## Eukaryotic translation initiation factor 4E binding protein 1 (EIF4EBP1) in Gallus gallus

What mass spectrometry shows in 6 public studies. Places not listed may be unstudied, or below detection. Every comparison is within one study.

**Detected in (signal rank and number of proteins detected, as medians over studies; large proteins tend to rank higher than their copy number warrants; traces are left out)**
  midbrain | no. 1600 of 5800 (1 study)
  liver | no. 2900 of 5300 (1 study)
  DT40 cells | no. 3800 of 6100 (1 study)
  brain | no. 4000 of 6300 (1 study)

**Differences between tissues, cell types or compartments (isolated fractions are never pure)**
  migrasomes (collagen) vs cell body [Gallus gallus embryo cells]: 1.7x lower (n=3)
  migrasomes (trypsin) vs cell body [Gallus gallus embryo cells]: 2x lower (n=2)

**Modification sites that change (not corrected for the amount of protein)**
  T42+T47 phosphorylation (E1C115): 4 h incubation at 37.8 °C vs diapause [chicken embryos (blastoderm)]: 1.5x lower (n=3)
  T47 phosphorylation (E1C115): 4 h incubation at 37.8 °C vs diapause [chicken embryos (blastoderm)]: 1.3x lower (n=3)